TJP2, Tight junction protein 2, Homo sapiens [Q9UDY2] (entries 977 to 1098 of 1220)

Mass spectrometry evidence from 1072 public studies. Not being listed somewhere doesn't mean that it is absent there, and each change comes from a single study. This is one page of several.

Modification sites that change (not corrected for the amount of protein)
- S1159 phosphorylation (Q9UDY2): 2 µM rosiglitazone vs solvent control, in differentiated human SGBS adipocytes at day 12: 4.3× higher (n=4)
- S1159 phosphorylation (Q9UDY2): differentiated adipocytes (solvent) vs preadipocytes, in differentiated human SGBS adipocytes at day 12 vs human SGBS preadipocytes: 3.9× higher (n=4)
- S1159 phosphorylation (Q9UDY2): 4 days vs 0 min of differentiation, in human pluripotent stem cells differentiating into cerebral organoids: 2.4× lower (n=4)
- S1159 phosphorylation (Q9UDY2): 8 days vs 0 min of differentiation, in human pluripotent stem cells differentiating into cerebral organoids: 3.2× lower (n=4)
- S1159 phosphorylation (Q9UDY2): additional 10% serum (10 min) vs untreated, in human SU-DHL-4 cells: 7× higher (n=4)
- S1159 phosphorylation (Q9UDY2): MRTX1257 (72 h) vs DMSO, in human SW837 colorectal cancer cells: 2.3× lower (n=4)
- S130 phosphorylation (Q9UDY2): hypoxia and glucose deprivation vs normoxia and glucose-replete, in human 5637 bladder cancer cells: 2.3× lower (n=3)
- S130 phosphorylation (Q9UDY2): activation for 6 h vs unstimulated, in human Jurkat T cells: 1.6× higher (n=3)
- S130 phosphorylation (Q9UDY2): 500 nM HSND80 (24 h) vs DMSO, in human MDA-MB-231 breast cancer cells: 2× lower (n=4)
- S130 phosphorylation (Q9UDY2): cisplatin for 24 h vs untreated, V5 control cells, in human OVCAR5 ovarian cancer cells: 1.6× lower (n=4)
- S130 phosphorylation (Q9UDY2): cisplatin for 24 h vs untreated, V5-CT45 cells, in human OVCAR5 ovarian cancer cells: 1.9× lower (n=4)
- S130 phosphorylation (Q9UDY2): okadaic acid vs untreated, in human retinal pigment epithelial cells: 1.4× lower (n=3)
- S130 phosphorylation (Q9UDY2): DYRK1B-SFB overexpression (doxycycline, 36 h) vs DYRK1B control line, in human RPE1 epithelial cells: 1.4× lower (n=2)
- S130 phosphorylation (Q9UDY2): 2 µM rosiglitazone vs solvent control, in differentiated human SGBS adipocytes at day 12: 7.3× higher (n=4)
- S130 phosphorylation (Q9UDY2): 4 days vs 0 min of differentiation, in human pluripotent stem cells differentiating into cerebral organoids: 1.8× lower (n=4)
- S130 phosphorylation (Q9UDY2): 8 days vs 0 min of differentiation, in human pluripotent stem cells differentiating into cerebral organoids: 1.8× lower (n=4)
- S150 phosphorylation (Q9UDY2): CRP-XL (10 µg/ml, 5 min) vs resting, in washed blood platelets from healthy adult volunteers: 4.5× higher (n=5)
- S150 phosphorylation (Q9UDY2): 10% serum (10 min) vs untreated, in human cardiac myocytes (HCM) in culture: 2.7× higher (n=4)
- S150 phosphorylation (Q9UDY2): 10% serum (10 min) vs untreated, in human HaCaT cells: 2.5× higher (n=4)
- S150 phosphorylation (Q9UDY2): DYRK1A(WT)-SFB overexpression vs parental, in human RPE-1 retinal pigment epithelial cells: 1.6× lower (n=4)
- S150 phosphorylation (Q9UDY2): 4 days vs 0 min of differentiation, in human pluripotent stem cells differentiating into cerebral organoids: 1.5× lower (n=4)
- S150 phosphorylation (Q9UDY2): 8 days vs 0 min of differentiation, in human pluripotent stem cells differentiating into cerebral organoids: 1.4× lower (n=4)
- S16 phosphorylation (Q9UDY2): USP7 inhibitor (4 h) vs untreated, in human retinal pigment epithelial cells: 1.7× higher (n=2)
- S16 phosphorylation (Q9UDY2): okadaic acid vs untreated, in human retinal pigment epithelial cells: 2.6× higher (n=3)
- S16 phosphorylation (Q9UDY2): 2 µM rosiglitazone vs solvent control, in differentiated human SGBS adipocytes at day 12: quantified only in rosiglitazone (n=4)
- S163 phosphorylation (Q9UDY2): 30 min anti-IgM stimulation vs unstimulated, both with DMSO solvent, in human BL-2 Burkitt lymphoma cells: 2.6× higher (n=2)
- S163 phosphorylation (Q9UDY2): bFGF (50 ng/ml, 5 min) vs PBS, both with DMSO pretreatment, in human D425 medulloblastoma cells: 3.6× higher (n=3)
- S163 phosphorylation (Q9UDY2): bFGF (50 ng/ml, 5 min) vs PBS, both with Prostetin pretreatment, in human D425 medulloblastoma cells: 3.8× higher (n=3)
- S163 phosphorylation (Q9UDY2): MRTX1257 (24 h) vs DMSO, in human NCI-H358 lung cancer cells: 2.5× lower (n=4)
- S163 phosphorylation (Q9UDY2): MRTX1257 (24 h) vs DMSO, in human MIA PaCa-2 pancreatic cancer cells: 2× higher (n=4)
- S163 phosphorylation (Q9UDY2): vvDD-IL2 vaccinia virus infection vs mock, in human PANC-1 pancreatic carcinoma cells: 1.6× higher (n=4)
- S163 phosphorylation (Q9UDY2): USP7 inhibitor (2 h) vs untreated, in human retinal pigment epithelial cells: 1.5× higher (n=3)
- S163 phosphorylation (Q9UDY2): USP7 inhibitor (4 h) vs untreated, in human retinal pigment epithelial cells: 1.8× higher (n=2)
- S163 phosphorylation (Q9UDY2): okadaic acid vs untreated, in human retinal pigment epithelial cells: 1.8× higher (n=3)
- S163 phosphorylation (Q9UDY2): 4 days vs 0 min of differentiation, in human pluripotent stem cells differentiating into cerebral organoids: 1.7× lower (n=4)
- S163 phosphorylation (Q9UDY2): 8 days vs 0 min of differentiation, in human pluripotent stem cells differentiating into cerebral organoids: 1.7× lower (n=4)
- S163 phosphorylation (Q9UDY2): MRTX1257 (24 h) vs DMSO, in human SW837 colorectal cancer cells: 2.3× lower (n=4)
- S170 phosphorylation (Q9UDY2): RICTOR shRNA vs scrambled shRNA, both not irradiated, in human ACHN kidney cancer cells with RICTOR shRNA vs human ACHN kidney cancer cells with scrambled shRNA: 3.1× lower (n=4)
- S170 phosphorylation (Q9UDY2): 10% serum (10 min) vs untreated, in human HepG2 cells: 2.9× lower (n=4)
- S170 phosphorylation (Q9UDY2): 2 µM rosiglitazone vs solvent control, in differentiated human SGBS adipocytes at day 12: 7.6× higher (n=4)
- S170 phosphorylation (Q9UDY2): 4 days vs 0 min of differentiation, in human pluripotent stem cells differentiating into cerebral organoids: 1.9× lower (n=4)
- S170 phosphorylation (Q9UDY2): 8 days vs 0 min of differentiation, in human pluripotent stem cells differentiating into cerebral organoids: 2.1× lower (n=4)
- S170 phosphorylation (Q9UDY2): MRTX1257 (72 h) vs DMSO, in human SW837 colorectal cancer cells: 1.3× lower (n=4)
- S170 and/or S174 phosphorylation (Q9UDY2): activation for 18 h vs unstimulated, in human Jurkat T cells: 1.8× lower (n=3)
- S174 phosphorylation (Q9UDY2): MRTX1257 (72 h) vs DMSO, in human NCI-H358 lung cancer cells: 1.3× higher (n=4)
- S174 phosphorylation (Q9UDY2): 2 µM rosiglitazone vs solvent control, in differentiated human SGBS adipocytes at day 12: 6.8× higher (n=4)
- S174 phosphorylation (Q9UDY2): 4 days vs 0 min of differentiation, in human pluripotent stem cells differentiating into cerebral organoids: 1.7× lower (n=4)
- S174 phosphorylation (Q9UDY2): 8 days vs 0 min of differentiation, in human pluripotent stem cells differentiating into cerebral organoids: 2.5× lower (n=4)
- S174 phosphorylation (Q9UDY2): 10 µM ALGERNON (72 h) vs untreated, in human U251 glioblastoma cells: 1.5× lower (n=4)
- S192 phosphorylation (Q9UDY2): 8 days vs 0 min of differentiation, in human pluripotent stem cells differentiating into cerebral organoids: 2.6× lower (n=4)
- S192 and/or S196 phosphorylation (Q9UDY2): DYRK1A(WT)-SFB overexpression vs parental, in human RPE-1 retinal pigment epithelial cells: 1.6× lower (n=4)
- S244 phosphorylation (Q9UDY2): CT45 siRNA vs control siRNA, carboplatin, in human 59M ovarian cancer cells: 2.5× lower (n=4)
- S244 phosphorylation (Q9UDY2): MRTX1257 (72 h) vs DMSO, in human NCI-H358 lung cancer cells: 1.3× lower (n=4)
- S244 phosphorylation (Q9UDY2): advanced heart failure vs non-failing control, in left ventricle myocardium of adult humans: 1.5× lower (n=8)
- S244 phosphorylation (Q9UDY2): MRTX1257 (24 h) vs DMSO, in human MIA PaCa-2 pancreatic cancer cells: 1.5× higher (n=4)
- S244 phosphorylation (Q9UDY2): 10% serum (10 min) vs untreated, in human ML-1 cells: 1.8× lower (n=4)
- S244 phosphorylation (Q9UDY2): DYRK1A(WT)-SFB overexpression vs parental, in human RPE-1 retinal pigment epithelial cells: 1.6× lower (n=4)
- S244 phosphorylation (Q9UDY2): kinase-dead DYRK1A(K188R)-SFB vs wild-type DYRK1A-SFB overexpression, in human RPE-1 retinal pigment epithelial cells: 1.4× higher (n=4)
- S244 phosphorylation (Q9UDY2): differentiated adipocytes (solvent) vs preadipocytes, in differentiated human SGBS adipocytes at day 12 vs human SGBS preadipocytes: 9.2× higher (n=4)
- S244 phosphorylation (Q9UDY2): 4 days vs 0 min of differentiation, in human pluripotent stem cells differentiating into cerebral organoids: 2.3× lower (n=4)
- S244 phosphorylation (Q9UDY2): 8 days vs 0 min of differentiation, in human pluripotent stem cells differentiating into cerebral organoids: 3.2× lower (n=4)
- S244 phosphorylation (Q9UDY2): MRTX1257 (72 h) vs DMSO, in human SW837 colorectal cancer cells: 1.4× lower (n=4)
- S266 phosphorylation (Q9UDY2): RICTOR shRNA vs scrambled shRNA, both not irradiated, in human ACHN kidney cancer cells with RICTOR shRNA vs human ACHN kidney cancer cells with scrambled shRNA: 3.3× lower (n=4)
- S266 phosphorylation (Q9UDY2): RICTOR shRNA vs scrambled shRNA, both after ionizing irradiation, in human ACHN kidney cancer cells with RICTOR shRNA vs human ACHN kidney cancer cells with scrambled shRNA: 3.3× lower (n=4)
- S266 phosphorylation (Q9UDY2): MRTX1257 (24 h) vs DMSO, in human MIA PaCa-2 pancreatic cancer cells: 1.4× higher (n=4)
- S266 phosphorylation (Q9UDY2): cisplatin for 24 h vs untreated, V5 control cells, in human OVCAR5 ovarian cancer cells: 2.1× lower (n=4)
- S266 phosphorylation (Q9UDY2): cisplatin for 24 h vs untreated, V5-CT45 cells, in human OVCAR5 ovarian cancer cells: 2.5× lower (n=4)
- S266 phosphorylation (Q9UDY2): okadaic acid vs untreated, in human retinal pigment epithelial cells: 1.3× lower (n=3)
- S266 phosphorylation (Q9UDY2): DYRK1B-SFB overexpression (doxycycline, 36 h) vs DYRK1B control line, in human RPE1 epithelial cells: 1.4× lower (n=2)
- S266 phosphorylation (Q9UDY2): 2 µM rosiglitazone vs solvent control, in differentiated human SGBS adipocytes at day 12: quantified only in rosiglitazone (n=4)
- S266 phosphorylation (Q9UDY2): differentiated adipocytes (solvent) vs preadipocytes, in differentiated human SGBS adipocytes at day 12 vs human SGBS preadipocytes: quantified only in preadipocytes (n=4)
- S266 phosphorylation (Q9UDY2): 4 days vs 0 min of differentiation, in human pluripotent stem cells differentiating into cerebral organoids: 1.6× lower (n=4)
- S266 phosphorylation (Q9UDY2): 8 days vs 0 min of differentiation, in human pluripotent stem cells differentiating into cerebral organoids: 1.9× lower (n=4)
- S266 phosphorylation (Q9UDY2): MRTX1257 (72 h) vs DMSO, in human SW837 colorectal cancer cells: 1.4× lower (n=4)
- S292 and/or S294 phosphorylation (Q9UDY2): ETC-159 (56 h) vs vehicle, in orthotopic xenograft tumours of human HPAF-II pancreatic cancer cells in NSG mice: 2.5× higher (n=5)
- S292 and/or S294 and/or S296 phosphorylation (Q9UDY2): CT45 siRNA vs control siRNA, untreated, in human 59M ovarian cancer cells: 2.5× higher (n=4)
- S292 and/or S294 and/or S296 phosphorylation (Q9UDY2): USP7 inhibitor (2 h) vs untreated, in human retinal pigment epithelial cells: 1.5× lower (n=3)
- S292 and/or S294 and/or S296 phosphorylation (Q9UDY2): USP7 inhibitor (4 h) vs untreated, in human retinal pigment epithelial cells: 1.8× lower (n=2)
- S292 and/or S294 and/or S296 phosphorylation (Q9UDY2): okadaic acid vs untreated, in human retinal pigment epithelial cells: 1.7× lower (n=3)
- S296 phosphorylation (Q9UDY2): ETC-159 (56 h) vs vehicle, in orthotopic xenograft tumours of human HPAF-II pancreatic cancer cells in NSG mice: 2.3× higher (n=5)
- S325 phosphorylation (Q9UDY2): 10% serum (10 min) vs untreated, in human cardiac myocytes (HCM) in culture: 2.5× lower (n=4)
- S325 phosphorylation (Q9UDY2): 10% serum (10 min) vs untreated, in human DLD-1 cells: 2.1× lower (n=4)
- S325 phosphorylation (Q9UDY2): 10% serum (10 min) vs untreated, in human HaCaT cells: 1.5× lower (n=4)
- S325 phosphorylation (Q9UDY2): Salmonella infection (30 min) vs uninfected, in human HCT116 cells: 2.6× lower (n=3)
- S325 phosphorylation (Q9UDY2): Salmonella infection for 2 h vs 30 min, in human HCT116 cells: 1.9× higher (n=3)
- S325 phosphorylation (Q9UDY2): lapatinib (24 h) vs DMSO, in human OE19 oesophageal adenocarcinoma cells: 2× higher (n=3)
- S325 phosphorylation (Q9UDY2): 4 days vs 0 min of differentiation, in human pluripotent stem cells differentiating into cerebral organoids: 3× lower (n=4)
- S325 phosphorylation (Q9UDY2): 8 days vs 0 min of differentiation, in human pluripotent stem cells differentiating into cerebral organoids: 3.6× lower (n=4)
- S394 phosphorylation (Q9UDY2): CT45 siRNA vs control siRNA, carboplatin, in human 59M ovarian cancer cells: 1.7× lower (n=4)
- S398 phosphorylation (Q9UDY2): CT45 siRNA vs control siRNA, carboplatin, in human 59M ovarian cancer cells: 1.7× lower (n=4)
- S398 phosphorylation (Q9UDY2): CRP-XL (10 µg/ml, 5 min) vs resting, in washed blood platelets from healthy adult volunteers: 1.4× lower (n=5)
- S398 phosphorylation (Q9UDY2): cisplatin for 24 h vs untreated, V5 control cells, in human OVCAR5 ovarian cancer cells: 2.7× higher (n=4)
- S398 phosphorylation (Q9UDY2): cisplatin for 24 h vs untreated, V5-CT45 cells, in human OVCAR5 ovarian cancer cells: 3.4× higher (n=4)
- S398 phosphorylation (Q9UDY2): 10 µM L41 (72 h) vs untreated, in human U251 glioblastoma cells: 6.6× lower (n=4)
- S398 and/or S400 phosphorylation (Q9UDY2): 2 µM rosiglitazone vs solvent control, in differentiated human SGBS adipocytes at day 12: 19× higher (n=4)
- S400 phosphorylation (Q9UDY2): CRP-XL (10 µg/ml, 5 min) vs resting, in washed blood platelets from healthy adult volunteers: 1.6× lower (n=5)
- S400 phosphorylation (Q9UDY2): cisplatin for 24 h vs untreated, V5 control cells, in human OVCAR5 ovarian cancer cells: 3.5× higher (n=4)
- S400 phosphorylation (Q9UDY2): cisplatin for 24 h vs untreated, V5-CT45 cells, in human OVCAR5 ovarian cancer cells: 4.8× higher (n=4)
- S400 phosphorylation (Q9UDY2): MRTX1257 (72 h) vs DMSO, in human SW837 colorectal cancer cells: 1.6× higher (n=4)
- S413 phosphorylation (Q9UDY2): PIM3 overexpression vs control, in human liver cancer cells: 2.2× lower (n=3)
- S413 phosphorylation (Q9UDY2): cisplatin for 24 h vs untreated, V5-CT45 cells, in human OVCAR5 ovarian cancer cells: 3.2× higher (n=4)
- S413 phosphorylation (Q9UDY2): LB-100 (4 µM, 12 h) vs untreated, in human SW-480 colorectal adenocarcinoma cells: 1.8× lower (n=4)
- S415 phosphorylation (Q9UDY2): USP7 inhibitor (4 h) vs untreated, in human retinal pigment epithelial cells: 1.4× lower (n=2)
- S415 phosphorylation (Q9UDY2): okadaic acid vs untreated, in human retinal pigment epithelial cells: 2.5× lower (n=3)
- S415 phosphorylation (Q9UDY2): 4 days vs 0 min of differentiation, in human pluripotent stem cells differentiating into cerebral organoids: 1.9× lower (n=4)
- S415 phosphorylation (Q9UDY2): 8 days vs 0 min of differentiation, in human pluripotent stem cells differentiating into cerebral organoids: 2.1× lower (n=4)
- S415 phosphorylation (Q9UDY2): MRTX1257 (72 h) vs DMSO, in human SW837 colorectal cancer cells: 1.4× higher (n=4)
- S430 phosphorylation (Q9UDY2): CRP-XL (10 µg/ml, 5 min) vs resting, in washed blood platelets from healthy adult volunteers: 1.4× lower (n=5)
- S430 and/or S431 phosphorylation (Q9UDY2): vvDD-IL2 vaccinia virus infection vs mock, in human PANC-1 pancreatic carcinoma cells: 1.4× lower (n=4)
- S430 and/or S431 phosphorylation (Q9UDY2): 2 µM rosiglitazone vs solvent control, in differentiated human SGBS adipocytes at day 12: quantified only in rosiglitazone (n=4)
- S432 phosphorylation (Q9UDY2): LB-100 (4 µM, 12 h) vs untreated, in human SW-480 colorectal adenocarcinoma cells: 2.5× lower (n=4)
- S440 phosphorylation (Q9UDY2): USP7 inhibitor (2 h) vs untreated, in human retinal pigment epithelial cells: 1.4× higher (n=3)
- S440 phosphorylation (Q9UDY2): okadaic acid vs untreated, in human retinal pigment epithelial cells: 2.5× higher (n=3)
- S440 phosphorylation (Q9UDY2): DYRK1B-SFB overexpression (doxycycline, 36 h) vs DYRK1B control line, in human RPE1 epithelial cells: 1.5× lower (n=2)
- S441 phosphorylation (Q9UDY2): hypoxia and glucose deprivation vs normoxia and glucose-replete, in human 5637 bladder cancer cells: 1.8× lower (n=3)
- S441 phosphorylation (Q9UDY2): monkeypox virus infection (24 h) vs mock, in human foreskin fibroblast HFF-1 cells: 2.7× lower (n=5)
- S441 phosphorylation (Q9UDY2): vvDD-IL2 vaccinia virus infection vs mock, in human PANC-1 pancreatic carcinoma cells: 1.4× lower (n=4)
- S441 phosphorylation (Q9UDY2): 1 day vs 0 min of differentiation, in human pluripotent stem cells differentiating into cerebral organoids: 1.3× lower (n=4)
- S441 phosphorylation (Q9UDY2): 4 days vs 0 min of differentiation, in human pluripotent stem cells differentiating into cerebral organoids: 3.1× lower (n=4)
- S441 phosphorylation (Q9UDY2): 8 days vs 0 min of differentiation, in human pluripotent stem cells differentiating into cerebral organoids: 3.8× lower (n=4)
- S441 phosphorylation (Q9UDY2): LB-100 (4 µM, 12 h) vs untreated, in human SW-480 colorectal adenocarcinoma cells: 2× higher (n=4)
- S441 phosphorylation (Q9UDY2): 10 µM ALGERNON (72 h) vs untreated, in human U251 glioblastoma cells: 6.1× lower (n=4)